**Polar metabolites in freshly isolated human blood NK cells (HILIC positive mode)**

Natural killer (NK) cells are innate lymphocytes that kill infected and transformed cells. Here they were purified from human peripheral blood mononuclear cells and extracted in cold methanol immediately, without culture. Polar metabolites were separated by HILIC and detected in positive ion mode.

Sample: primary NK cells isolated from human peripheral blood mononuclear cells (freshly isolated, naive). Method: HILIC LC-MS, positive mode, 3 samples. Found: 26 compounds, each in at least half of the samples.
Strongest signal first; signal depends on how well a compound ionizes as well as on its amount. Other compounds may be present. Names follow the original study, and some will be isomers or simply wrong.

Phosphocholine; Proline; Choline; Arginine; Creatine; Glycerophosphocholine; Betaine; Creatinine; Carnitine; Asparagine; Threonine.
Nicotinamide; Leucine or Isoleucine; Phenylalanine; Valine; Alanine; Citrulline; Methionine sulfoxide; Methionine; Lysine; Serine; NAD+.
Ornithine; Sarcosine; CAR 3:0; Glycine.

Phosphocholine dominates the list, and choline, glycerophosphocholine and betaine are also near the top, all part of choline and phospholipid-headgroup metabolism. Proline, arginine and creatine are also prominent.